CHIT1 (Chitotriosidase-1), Homo sapiens

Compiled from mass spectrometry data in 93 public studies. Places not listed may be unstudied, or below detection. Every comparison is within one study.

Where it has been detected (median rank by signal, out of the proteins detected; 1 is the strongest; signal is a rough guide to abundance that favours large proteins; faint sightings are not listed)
- neutrophils: no. 180 of 3100 (4 studies, 140 to 640)
- blood neutrophils: no. 230 of 3500 (10 studies, middle half 140 to 360)
- white blood cells: no. 270 of 2100 (2 studies, 220 to 320)
- sputum: no. 320 of 2600 (1 study)
- vertebra bone marrow: no. 520 of 5400 (1 study)
- leukocytes: no. 220 of 880 (1 study)
- pelvis bone marrow: no. 590 of 5500 (1 study)
- pelvis: no. 620 of 5400 (1 study)
- monocyte-derived macrophages: no. 540 of 3900 (6 studies, 270 to 3600)
- iPSC-derived macrophages: no. 560 of 3700 (3 studies, 25 to 5300)
- vertebra: no. 760 of 5700 (1 study)
- gingival crevicular fluid: no. 310 of 880 (1 study)
- gingival crevicular fluid (Homo sapiens with microbial community): no. 520 of 2500 (1 study)
- sonicate fluid: no. 450 of 1900 (2 studies, 390 to 510)
- surgical drain fluid: no. 470 of 1700 (1 study)
- bronchoalveolar lavage fluid: no. 520 of 1900 (4 studies, 410 to 2100)
- uterine fluid: no. 590 of 2400 (1 study)
- saliva: no. 370 of 780 (8 studies, middle half 270 to 490)
- drain fluid: no. 510 of 1500 (1 study)
- wound fluid: no. 370 of 750 (1 study)
- cerebral thrombus: no. 350 of 530 (1 study)
- skull bone marrow: no. 1100 of 4300 (1 study)
- thrombus: no. 600 of 1200 (1 study)
- cerebrospinal fluid: no. 560 of 1000 (5 studies, 320 to 1100)
- aqueous humor: no. 690 of 1500 (2 studies, 680 to 690)
- vertebral bone marrow: no. 520 of 760 (1 study)
- blood plasma: no. 590 of 920 (2 studies, 550 to 630)
- urine: no. 1100 of 2300 (1 study)
- skull: no. 1600 of 4200 (2 studies, 1300 to 1800)
- amniotic fluid: no. 1200 of 1800 (1 study)
- low-density neutrophils: no. 1600 of 3200 (1 study)
- lung: no. 2200 of 5800 (5 studies, 1500 to 4000)
- colorectal cancer organoid cells: no. 1600 of 3000 (1 study)
- carotid artery: no. 1400 of 2200 (1 study)
- THP-1 macrophages: no. 2200 of 4400 (2 studies, 1900 to 2400)
- carotid atherosclerotic plaque: no. 2400 of 4400 (1 study)
- microglia: no. 3200 of 7200 (1 study)
- kidney: no. 2300 of 3700 (2 studies, 1700 to 2900)
- melanoma: no. 3300 of 7300 (1 study)
- head and neck squamous cell carcinoma tumor: no. 4400 of 9200 (1 study)
- lung tumor: no. 3800 of 5800 (2 studies, 2800 to 4700)
- liver metastasis: no. 4300 of 7000 (1 study)
- bone marrow plasma cells: no. 4200 of 5900 (1 study)

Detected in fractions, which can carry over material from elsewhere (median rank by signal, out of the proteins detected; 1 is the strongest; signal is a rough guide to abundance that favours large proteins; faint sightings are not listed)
- neutrophils, neutrophil extracellular traps: no. 34 of 640 (1 study)
- bronchoalveolar lavage fluid, depleted of abundant proteins: no. 150 of 1200 (2 studies, 120 to 180)
- blood plasma, depleted of abundant proteins: no. 500 of 2600 (2 studies, 390 to 610)
- neutrophils, cytosol: no. 450 of 1500 (1 study)

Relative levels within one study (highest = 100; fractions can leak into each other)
- stromal vascular fraction 100

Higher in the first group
- amyotrophic lateral sclerosis vs healthy controls, first visit, in immunodepleted cerebrospinal fluid from adults: 7.7× (n=19)
- extracellular ORF8 (48 h) vs mock, in human monocyte-derived M1 macrophages (M-CSF differentiated, then LPS and IFN-γ for 2 days): 1.8× (n=3)
- skin incision vs contralateral non-incised skin, in skin biopsies of human volunteers: 8.5× (n=21)
- 2 days after wounding vs 1 day after wounding, in full-thickness skin biopsies from leg wounds of healthy older adults: 3.6× (n=14)
- 7 days after wounding vs 1 day after wounding, in full-thickness skin biopsies from leg wounds of healthy older adults: 1.8× (n=14)
- CKD stage 5 vs CKD stage 1, in urine of adult people: 7.1× (n=9)

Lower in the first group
- triple-negative breast tumor vs matched adjacent non-tumor tissue, in surgically resected breast tissue from patients with triple-negative breast cancer: 1.8× (n=9)
- IFNγ plus LPS (48 h) vs untreated, in macrophages differentiated from human induced pluripotent stem cells: 4.3× (n=3)
- neutrophils from G-CSF-treated donors vs healthy donors, in cytosol of neutrophils from human blood: 6× (n=3)
- PAR2 agonist AC 264613 (100 µM, 3 h) vs untreated, in neutrophil extracellular traps released by human blood neutrophils: 3.2× (n=3)
- periprosthetic joint infection vs non-infectious arthroplasty failure, in sonicate fluid from arthroplasty components removed at revision surgery from people: 2× (n=24)

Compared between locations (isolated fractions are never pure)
- skull vs pelvis, in Homo sapiens: 1.8× lower (n=15)